# APZ42_028560 – Cytochrome c oxidase polypeptide Va in Daphnia magna

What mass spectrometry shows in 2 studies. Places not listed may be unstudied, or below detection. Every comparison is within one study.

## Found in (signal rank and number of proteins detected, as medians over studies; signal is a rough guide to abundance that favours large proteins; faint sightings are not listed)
• whole body	#120 of 4400 (1 study)
• gut	#230 of 5000 (1 study)
• whole organism	#320 of 2300 (1 study)